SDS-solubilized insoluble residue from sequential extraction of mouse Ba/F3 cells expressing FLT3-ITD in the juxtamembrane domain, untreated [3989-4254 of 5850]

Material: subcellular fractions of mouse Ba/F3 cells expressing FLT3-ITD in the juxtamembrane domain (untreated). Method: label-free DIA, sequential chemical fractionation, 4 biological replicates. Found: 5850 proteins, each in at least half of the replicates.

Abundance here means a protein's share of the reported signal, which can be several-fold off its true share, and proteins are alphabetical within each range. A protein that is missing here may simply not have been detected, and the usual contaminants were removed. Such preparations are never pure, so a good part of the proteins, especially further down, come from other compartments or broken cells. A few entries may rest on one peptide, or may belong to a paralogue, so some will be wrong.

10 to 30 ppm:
Symbol,Protein id,Protein name,Known location
Aamp,Aamp,,
Aars2,Q14CH7,"Alanine--tRNA ligase, mitochondrial",mitochondrion
Adck5,Q80V03,Uncharacterized aarF domain-containing protein kinase 5,membrane
Adgre1,Q61549,Adhesion G protein-coupled receptor E1,cell membrane
Akap13,E9Q394,A-kinase anchor protein 13,cytoplasm and cytosol
Akr1b10,Akr1b10,,
Ankzf1,Q80UU1,tRNA endonuclease ANKZF1,cytoplasm
Appl2,Q8K3G9,DCC-interacting protein 13-beta,early endosome membrane and nucleus
Arfgef2,A2A5R2,Brefeldin A-inhibited guanine nucleotide-exchange protein 2,cytoplasm and membrane
Arih1,Q9Z1K5,E3 ubiquitin-protein ligase ARIH1,cytoplasm and nucleus
Ascc3,E9PZJ8,Activating signal cointegrator 1 complex subunit 3,nucleus and cytoplasm
Atg7,Q9D906,Ubiquitin-like modifier-activating enzyme ATG7,cytoplasm and preautophagosomal structure
Atl2,Q6PA06,Atlastin-2,endoplasmic reticulum
Atp23,Q9CWQ3,Mitochondrial inner membrane protease ATP23 homolog,
Atp6v0a1,Q9Z1G4,V-type proton ATPase 116 kDa subunit a 1,cytoplasmic vesicle and clathrin-coated vesicle membrane
Atp6v1d,P57746,V-type proton ATPase subunit D,membrane and cytoplasmic vesicle
Atp6v1h,Q8BVE3,V-type proton ATPase subunit H,cytoplasmic vesicle and clathrin-coated vesicle membrane
Atrip,Q8BMG1,ATR-interacting protein,nucleus
B3gat3,P58158,Galactosylgalactosylxylosylprotein 3-beta-glucuronosyltransferase 3,Golgi
B4galt7,Q8R087,"Beta-1,4-galactosyltransferase 7",Golgi
Bag1,Q60739,BAG family molecular chaperone regulator 1,nucleus and cytoplasm
Bag4,Q8CI61,BAG family molecular chaperone regulator 4,cytoplasm
Bicd2,Q921C5,Protein bicaudal D homolog 2,Golgi and cytoplasm
Brca2,P97929,Breast cancer type 2 susceptibility protein homolog,nucleus and cytoplasm
Brf1,Q8CFK2,Transcription factor IIIB 90 kDa subunit,nucleus
Brox,Q8K2Q7,BRO1 domain-containing protein BROX,nucleus
Brpf3,B2KF05,Bromodomain and PHD finger-containing protein 3,nucleus
C4b,P01029,Complement C4-B,secreted and cell surface
Capn2,O08529,Calpain-2 catalytic subunit,cytoplasm and cell membrane
Cbx6,Q9DBY5,Chromobox protein homolog 6,nucleus and chromosome
Ccdc51,Q3URS9,Mitochondrial potassium channel,mitochondrion
Cdk17,Q8K0D0,Cyclin-dependent kinase 17,
Cdyl,Q9WTK2,Chromodomain Y-like protein,nucleus and chromosome
Cemip2,Q5FWI3,Cell surface hyaluronidase,cell membrane
Cenpk,Q9ESN5,Centromere protein K,nucleus and chromosome
Cep120,Q7TSG1,Centrosomal protein of 120 kDa,cytoplasm and cytoskeleton
Cep128,Q8BI22,Centrosomal protein of 128 kDa,cytoplasm and cytoskeleton
Cep85,Q8BMK0,Centrosomal protein of 85 kDa,cytoplasm and cytoskeleton
Chd6,A3KFM7,Chromodomain-helicase-DNA-binding protein 6,nucleus and nucleoplasm
Chd9,Q8BYH8,Chromodomain-helicase-DNA-binding protein 9,cytoplasm and nucleus
Chmp6,P0C0A3,Charged multivesicular body protein 6,endomembrane system and endosome membrane
Chsy1,Q6ZQ11,Chondroitin sulfate synthase 1,Golgi and secreted
Ciao1,Q99KN2,Probable cytosolic iron-sulfur protein assembly protein CIAO1,cytoplasm
Cit,P49025,Citron Rho-interacting kinase,cytoplasm
Clasrp,Q8CFC7,CLK4-associating serine/arginine rich protein,nucleus and nucleoplasm
Cog2,Q921L5,Conserved oligomeric Golgi complex subunit 2,Golgi
Commd10,Q8JZY2,COMM domain-containing protein 10,cytoplasm and nucleus
Commd7,Q8BG94,COMM domain-containing protein 7,cytoplasmic vesicle
Coq5,Q9CXI0,"2-methoxy-6-polyprenyl-1,4-benzoquinol methylase, mitochondrial",mitochondrion
Coq8b,Q566J8,"Atypical kinase COQ8B, mitochondrial",mitochondrion and cytoplasm
Cr1l,Q64735,Complement component receptor 1-like protein,membrane
Ctps2,P70303,CTP synthase 2,
Dctn6,Q9WUB4,Dynactin subunit 6,cytoplasm and cytoskeleton
Ddx28,Q9CWT6,Probable ATP-dependent RNA helicase DDX28,nucleus and mitochondrion
Dhrs1,Q99L04,Dehydrogenase/reductase SDR family member 1,endoplasmic reticulum
Dhrs3,O88876,Short-chain dehydrogenase/reductase 3,membrane
Dnaaf5,B9EJR8,Dynein axonemal assembly factor 5,cytoplasm and cytoplasmic granule
Dnajb9,Q9QYI6,DnaJ homolog subfamily B member 9,endoplasmic reticulum
Dus3l,Q91XI1,tRNA-dihydrouridine(47) synthase [NAD(P)(+)]-like,
E2f4,Q8R0K9,Transcription factor E2F4,nucleus
Eef1a2,P62631,Elongation factor 1-alpha 2,endoplasmic reticulum
EEF1AKNMT,EEF1AKNMT,,
Efl1,Q8C0D5,Elongation factor-like GTPase 1,
Egln1,Q91YE3,Egl nine homolog 1,cytoplasm and nucleus
Eif5,P59325,Eukaryotic translation initiation factor 5,cytoplasm
Elof1,P60003,Transcription elongation factor 1 homolog,nucleus and chromosome
Emilin1,Q99K41,EMILIN-1,secreted and extracellular space
Emp3,O35912,Epithelial membrane protein 3,membrane
Exoc6,Q8R313,Exocyst complex component 6,cytoplasm and perinuclear region
Exoc8,Q6PGF7,Exocyst complex component 8,cytoplasm and perinuclear region
Fam168a,Q8BGZ2,Protein FAM168A,
Fam91a1,Q3UVG3,Protein FAM91A1,Golgi and cytoplasmic vesicle
Fam98c,Fam98c,,
Fbln1,Q08879,Fibulin-1,secreted and extracellular space
Fbxo11,Q7TPD1,F-box only protein 11,nucleus and chromosome
Fbxo30,Q8BJL1,F-box only protein 30,
Fcho1,Q8K285,F-BAR domain only protein 1,membrane and clathrin-coated pit
Fes,P16879,Tyrosine-protein kinase Fes/Fps,cytoplasm and cytosol
Fhl3,Q9R059,Four and a half LIM domains protein 3,nucleus and cytoplasm
Flt3,Q00342,Receptor-type tyrosine-protein kinase FLT3,membrane and endoplasmic reticulum
Fosl1,P48755,Fos-related antigen 1,nucleus
Fra10ac1,Q8BP78,Protein FRA10AC1 homolog,nucleus
Fut7,Q11131,"Alpha-(1,3)-fucosyltransferase 7",Golgi
Fv1,P70213,Friend virus susceptibility protein 1,
Gde1,Q9JL56,Glycerophosphodiester phosphodiesterase 1,cell membrane and cytoplasmic vesicle membrane
Ggh,Q9Z0L8,Gamma-glutamyl hydrolase,secreted and extracellular space
Gnl1,P36916,Guanine nucleotide-binding protein-like 1,
Gnpnat1,Q9JK38,Glucosamine 6-phosphate N-acetyltransferase,Golgi and endosome membrane
Gnptab,Q69ZN6,N-acetylglucosamine-1-phosphotransferase subunits alpha/beta,Golgi
Golga7,Q91W53,Golgin subfamily A member 7,Golgi
Golim4,Q8BXA1,Golgi integral membrane protein 4,Golgi and endosome membrane
Gpat4,Q8K2C8,Glycerol-3-phosphate acyltransferase 4,endoplasmic reticulum
Gsdmdc1,Gsdmdc1,,
Hat1,Q8BY71,Histone acetyltransferase type B catalytic subunit,nucleus and mitochondrion
Helz,Q6DFV5,Probable helicase with zinc finger domain,nucleus
Herc2,Q4U2R1,E3 ubiquitin-protein ligase HERC2,cytoplasm and cytoskeleton
Hexim2,Q3TVI4,Protein HEXIM2,nucleus
Hgsnat,Q3UDW8,Heparan-alpha-glucosaminide N-acetyltransferase,lysosome
Hikeshi,Q9DD02,Protein Hikeshi,cytoplasm and cytosol
Homer1,Q9Z2Y3,Homer protein homolog 1,cytoplasm and postsynaptic density
Hpcal1,P62748,Hippocalcin-like protein 1,membrane
Hspa2,P17156,Heat shock-related 70 kDa protein 2,cytoplasm and cytoskeleton
Hspa4l,P48722,Heat shock 70 kDa protein 4L,cytoplasm and nucleus
Idh1,O88844,Isocitrate dehydrogenase [NADP] cytoplasmic,cytoplasm and cytosol
Ints6l,Q8BND4,Integrator complex subunit 6-like,
Itgb5,O70309,Integrin beta-5,cell membrane
Jmy,Q9QXM1,Junction-mediating and -regulatory protein,nucleus and cytoplasmic vesicle
Kdelc1,Kdelc1,,
Kif13b,Kif13b,,
Kmt5a,Q2YDW7,N-lysine methyltransferase KMT5A,nucleus and chromosome
Knstrn,Q9D9Z1,Small kinetochore-associated protein,nucleus and chromosome
Lancl2,Q9JJK2,LanC-like protein 2,nucleus and cytoplasm
Limk2,O54785,LIM domain kinase 2,cytoplasm and cytoskeleton
Lin37,Q9D8N6,Protein lin-37 homolog,
Lsm10,Q8QZX5,U7 snRNA-associated Sm-like protein LSm10,nucleus
Lum,P51885,Lumican,secreted and extracellular space
Mapk12,O08911,Mitogen-activated protein kinase 12,cytoplasm and nucleus
Mbd4,Q9Z2D7,Methyl-CpG-binding domain protein 4,nucleus
Mcmbp,Q8R3C0,Mini-chromosome maintenance complex-binding protein,nucleus
Mcrip1,Q3UGS4,Mapk-regulated corepressor-interacting protein 1,nucleus and cytoplasm
Med19,Q8C1S0,Mediator of RNA polymerase II transcription subunit 19,nucleus
Med29,Q9DB91,Mediator of RNA polymerase II transcription subunit 29,nucleus
Mfge8,P21956,Lactadherin,membrane and secreted
Mgmt,P26187,Methylated-DNA--protein-cysteine methyltransferase,nucleus
Mms19,Q9D071,MMS19 nucleotide excision repair protein homolog,nucleus and cytoplasm
Mob3a,Q8BSU7,MOB kinase activator 3A,
Mpst,Q99J99,3-mercaptopyruvate sulfurtransferase,cytoplasm and mitochondrion
Mrm1,Q99J25,"rRNA methyltransferase 1, mitochondrial",mitochondrion
Mtnd5,P03921,NADH-ubiquinone oxidoreductase chain 5,mitochondrion
Mycbp2,Q7TPH6,E3 ubiquitin-protein ligase MYCBP2,nucleus and cell projection
Myo19,Q5SV80,Unconventional myosin-XIX,mitochondrion and cytoplasm
Naa10,Q9QY36,N-alpha-acetyltransferase 10,cytoplasm and nucleus
Naa35,Q6PHQ8,"N-alpha-acetyltransferase 35, NatC auxiliary subunit",cytoplasm
Nat2,P50295,Arylamine N-acetyltransferase 2,cytoplasm
Nbeal2,Q6ZQA0,Neurobeachin-like protein 2,endoplasmic reticulum
Ndufaf7,Q9CWG8,"Protein arginine methyltransferase NDUFAF7, mitochondrial",mitochondrion
Nfatc2ip,O09130,NFATC2-interacting protein,nucleus and cytoplasm
Nfatc3,P97305,"Nuclear factor of activated T-cells, cytoplasmic 3",cytoplasm and nucleus
Nfkb1,P25799,Nuclear factor NF-kappa-B p105 subunit,cytoplasm and nucleus
Nrip1,Q8CBD1,Nuclear receptor-interacting protein 1,nucleus
Nt5dc3,Q3UHB1,5'-nucleotidase domain-containing protein 3,
Osbpl9,A2A8Z1,Oxysterol-binding protein-related protein 9,late endosome membrane and Golgi
P2rx1,P51576,P2X purinoceptor 1,cell membrane
Pccb,Q99MN9,"Propionyl-CoA carboxylase beta chain, mitochondrial",mitochondrion
Pced1b,Q8BGX1,PC-esterase domain-containing protein 1B,
Pcgf1,Q8R023,Polycomb group RING finger protein 1,nucleus
Pdlim2,Q8R1G6,PDZ and LIM domain protein 2,cytoplasm and cytoskeleton
Pet2,Pet2,,
Pex13,Q9D0K1,Peroxisomal membrane protein PEX13,peroxisome
Pex19,Q8VCI5,Peroxisomal biogenesis factor 19,cytoplasm and peroxisome
Phf12,Q5SPL2,PHD finger protein 12,nucleus
Phf23,Q8BSN5,PHD finger protein 23,nucleus and cytoplasm
Pias2,Q8C5D8,E3 SUMO-protein ligase PIAS2,nucleus and pml body
Pigh,Q5M9N4,Phosphatidylinositol N-acetylglucosaminyltransferase subunit H,cytoplasm
Pkmyt1,Q9ESG9,Membrane-associated tyrosine- and threonine-specific cdc2-inhibitory kinase,endoplasmic reticulum and Golgi
Plin3,Q9DBG5,Perilipin-3,lipid droplet and endosome membrane
Pms2,P54279,Mismatch repair endonuclease PMS2,nucleus
Pnpla7,A2AJ88,Patatin-like phospholipase domain-containing protein 7,endoplasmic reticulum and lipid droplet
Poc1a,Q8JZX3,POC1 centriolar protein homolog A,cytoplasm and cytoskeleton
Podxl,Q9R0M4,Podocalyxin,apical cell membrane and cell projection
Pole2,O54956,DNA polymerase epsilon subunit 2,nucleus
Polr3d,Q91WD1,DNA-directed RNA polymerase III subunit RPC4,nucleus
Polr3f,Q921X6,DNA-directed RNA polymerase III subunit RPC6,nucleus
Ppfia1,Ppfia1,,
Ppp1r9b,Q6R891,Neurabin-2,cytoplasm and cytoskeleton
Ppp2r3c,Q9JK24,Serine/threonine-protein phosphatase 2A regulatory subunit B'' subunit gamma,nucleus and cytoplasm
Ppp2r5a,Q6PD03,Serine/threonine-protein phosphatase 2A 56 kDa regulatory subunit alpha isoform,cytoplasm and nucleus
Ppp2r5c,Q60996,Serine/threonine-protein phosphatase 2A 56 kDa regulatory subunit gamma isoform,nucleus and chromosome
Ppp4c,P97470,Serine/threonine-protein phosphatase 4 catalytic subunit,cytoplasm and nucleus
Prelid1,Q8R107,"PRELI domain-containing protein 1, mitochondrial",mitochondrion
Psmb9,Psmb9,,
Psmd9,Q9CR00,26S proteasome non-ATPase regulatory subunit 9,
Pstpip1,P97814,Proline-serine-threonine phosphatase-interacting protein 1,cytoplasm and perinuclear region
Ptcd2,Q8R3K3,"Pentatricopeptide repeat-containing protein 2, mitochondrial",mitochondrion
Ptdss1,Q99LH2,Phosphatidylserine synthase 1,endoplasmic reticulum
Ptma,P26350,Prothymosin alpha,nucleus
Ptpn11,P35235,Tyrosine-protein phosphatase non-receptor type 11,cytoplasm
Ptpra,P18052,Receptor-type tyrosine-protein phosphatase alpha,cell membrane and cell junction
Pycr1,Q922W5,"Pyrroline-5-carboxylate reductase 1, mitochondrial",mitochondrion
Pycr3,Q9DCC4,Pyrroline-5-carboxylate reductase 3,cytoplasm
Pygb,Q8CI94,"Glycogen phosphorylase, brain form",
Pyroxd2,Q3U4I7,Pyridine nucleotide-disulfide oxidoreductase domain-containing protein 2,mitochondrion
Rab31,Q921E2,Ras-related protein Rab-31,early endosome and Golgi
Rasgrp2,Q9QUG9,RAS guanyl-releasing protein 2,cytoplasm and cytosol
Rbm45,Q8BHN5,RNA-binding protein 45,cytoplasm and nucleus
Recql,Q9Z129,ATP-dependent DNA helicase Q1,nucleus
Retreg3,Q9CQV4,Reticulophagy regulator 3,endoplasmic reticulum
Ric8a,Q3TIR3,Chaperone Ric-8A,cytoplasm and cell cortex
Rps6kb2,Q9Z1M4,Ribosomal protein S6 kinase beta-2,cytoplasm and nucleus
Rsrc2,A2RTL5,Arginine/serine-rich coiled-coil protein 2,
Rxrb,P28704,Retinoic acid receptor RXR-beta,nucleus and cytoplasm
Sbf1,Q6ZPE2,Myotubularin-related protein 5,cytoplasm and perinuclear region
Sclt1,G5E861,Sodium channel and clathrin linker 1,cytoplasm and cytoskeleton
Selenok,Q9JLJ1,Selenoprotein K,endoplasmic reticulum and cell membrane
Sephs1,Q8BH69,"Selenide, water dikinase 1",cell membrane and nucleus
Sfmbt2,Q5DTW2,Scm-like with four MBT domains protein 2,nucleus
Slc25a16,Q8C0K5,Solute carrier family 25 member 16,mitochondrion
Slc25a22,Q9D6M3,Mitochondrial glutamate carrier 1,mitochondrion
Slc25a30,Q9CR58,Kidney mitochondrial carrier protein 1,mitochondrion
Slc35a2,Q9R0M8,UDP-galactose translocator,Golgi
Slc35b1,P97858,Solute carrier family 35 member B1,endoplasmic reticulum
Slc38a2,Q8CFE6,Sodium-coupled neutral amino acid symporter 2,cell membrane
Slc8a2,Q8K596,Sodium/calcium exchanger 2,cell membrane and basolateral cell membrane
Slf1,Q8R3P9,SMC5-SMC6 complex localization factor protein 1,nucleus and cytoplasm
Slirp,Q9D8T7,"SRA stem-loop-interacting RNA-binding protein, mitochondrial",mitochondrion and nucleus
Slx4,Q6P1D7,Structure-specific endonuclease subunit SLX4,nucleus
Smarcal1,Q8BJL0,SWI/SNF-related matrix-associated actin-dependent regulator of chromatin subfamily A-like protein 1,nucleus
Smg6,P61406,Telomerase-binding protein EST1A,nucleus and nucleolus
Sms,P97355,Spermine synthase,
Snapin,Q9Z266,SNARE-associated protein Snapin,membrane and cytoplasm
Snrnp48,Q9D361,U11/U12 small nuclear ribonucleoprotein 48 kDa protein,nucleus
Snx17,Q8BVL3,Sorting nexin-17,cytoplasm and early endosome
Snx8,Q8CFD4,Sorting nexin-8,early endosome membrane
Sod1,P08228,Superoxide dismutase [Cu-Zn],cytoplasm and nucleus
Sp3,O70494,Transcription factor Sp3,nucleus and pml body
Spc25,Q3UA16,Kinetochore protein Spc25,nucleus and chromosome
St6gal1,Q64685,"Beta-galactoside alpha-2,6-sialyltransferase 1",Golgi and secreted
Steap3,Q8CI59,Metalloreductase STEAP3,endosome membrane
Stn1,Q8K2X3,CST complex subunit STN1,nucleus and chromosome
Stx17,Q9D0I4,Syntaxin-17,endoplasmic reticulum and smooth endoplasmic reticulum membrane
Stxbp5,Q8K400,Syntaxin-binding protein 5,cytoplasm and cell membrane
Tab2,Q99K90,TGF-beta-activated kinase 1 and MAP3K7-binding protein 2,membrane and endosome membrane
Taf1d,Q9D4V4,TATA box-binding protein-associated factor RNA polymerase I subunit D,nucleus
Tcf25,Q8R3L2,Ribosome quality control complex subunit TCF25,nucleus and cytoplasm
Tdp2,Q9JJX7,Tyrosyl-DNA phosphodiesterase 2,nucleus and pml body
Tdrd3,Q91W18,Tudor domain-containing protein 3,cytoplasm and nucleus
Tfb2m,Q3TL26,"Dimethyladenosine transferase 2, mitochondrial",mitochondrion
Thada,A8C756,tRNA (32-2'-O)-methyltransferase regulator THADA,
Thumpd3,P97770,tRNA (guanine(6)-N(2))-methyltransferase THUMP3,cytoplasm
Timm17a,Q9Z0V8,Mitochondrial import inner membrane translocase subunit Tim17-A,mitochondrion
Tipin,Q91WA1,TIMELESS-interacting protein,cytoplasm and nucleus
Tjp3,Q9QXY1,Tight junction protein ZO-3,cell membrane and cell junction
Tm6sf1,P58749,Transmembrane 6 superfamily member 1,lysosome
Tmem126b,Q9D1R1,"Complex I assembly factor TMEM126B, mitochondrial",mitochondrion
Tmem258,P61166,Dolichyl-diphosphooligosaccharide--protein glycosyltransferase subunit TMEM258,membrane and endoplasmic reticulum
Tmem41b,Q8K1A5,Transmembrane protein 41B,endoplasmic reticulum and endomembrane system
Tmem69,Q3KQJ0,Transmembrane protein 69,membrane
Tomm6,Q9CQN3,Mitochondrial import receptor subunit TOM6 homolog,mitochondrion
Top3b,Q9Z321,DNA topoisomerase 3-beta-1,
Trim41,Q5NCC3,E3 ubiquitin-protein ligase TRIM41,cytoplasm and nucleus
Trmt6,Q8CE96,tRNA (adenine(58)-N(1))-methyltransferase non-catalytic subunit TRM6,nucleus
Ttc28,Q80XJ3,Tetratricopeptide repeat protein 28,cytoplasm and cytoskeleton
Tut4,B2RX14,Terminal uridylyltransferase 4,nucleus and cytoplasm
Ugp2,Q91ZJ5,UTP--glucose-1-phosphate uridylyltransferase,cytoplasm
Unc13d,B2RUP2,Protein unc-13 homolog D,cytoplasm and membrane
Usp4,P35123,Ubiquitin carboxyl-terminal hydrolase 4,cytoplasm and nucleus
Vcl,Q64727,Vinculin,cell membrane and cell junction
Vps16,Q920Q4,Vacuolar protein sorting-associated protein 16 homolog,late endosome membrane and lysosome
Vps4a,Q8VEJ9,Vacuolar protein sorting-associated protein 4A,late endosome membrane and midbody
Wars2,Q9CYK1,"Tryptophan--tRNA ligase, mitochondrial",mitochondrion
Wdr11,Q8K1X1,WD repeat-containing protein 11,cytoplasm and cytoskeleton
Wdr92,Wdr92,,
Wnk1,P83741,Serine/threonine-protein kinase WNK1,cytoplasm and nucleus
Yipf4,Q8C407,Protein YIPF4,Golgi
Zbtb1,Q91VL9,Zinc finger and BTB domain-containing protein 1,nucleus and nucleoplasm
Zbtb17,Q60821,Zinc finger and BTB domain-containing protein 17,nucleus
Zbtb44,Q8R0A2,Zinc finger and BTB domain-containing protein 44,nucleus
Zbtb9,Q8CDC7,Zinc finger and BTB domain-containing protein 9,nucleus
Zdhhc17,Q80TN5,Palmitoyltransferase ZDHHC17,Golgi and cytoplasmic vesicle membrane
Zfp202,Zfp202,,
Zfp62,Q8C827,Zinc finger protein 62,nucleus
Zhx2,Q8C0C0,Zinc fingers and homeoboxes protein 2,nucleus
Znf106,O88466,Zinc finger protein 106,nucleus and nucleolus
Znf18,Q810A1,Zinc finger protein 18,nucleus
Znhit2,Q9QY66,Zinc finger HIT domain-containing protein 2,
Zyx,Q62523,Zyxin,cytoplasm and cytoskeleton